# ksh, Protein kish in Drosophila melanogaster [Q9VWH8]

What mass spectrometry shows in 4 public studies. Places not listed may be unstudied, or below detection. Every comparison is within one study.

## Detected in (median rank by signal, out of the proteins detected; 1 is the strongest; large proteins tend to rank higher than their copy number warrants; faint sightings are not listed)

* prepupa	rank 2200 of 6900 (1 study)
* larva	rank 2700 of 5100 (2 studies, 2100 to 3200)

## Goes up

* Fl(2)d knockdown vs lacZ control knockdown [Drosophila S2R+ cells]: quantified only in Fl(2)d knockdown (n=4)

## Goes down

* P. entomophila infection (6 h) vs uninfected [dissected guts of adult male Drosophila melanogaster]: 1.7x (n=5)
* P. entomophila infection (16 h) vs uninfected [dissected guts of adult male Drosophila melanogaster]: 1.6x (n=5)
* P. entomophila infection (16 h) vs uninfected [dissected guts of adult female Drosophila melanogaster]: 3.1x (n=5)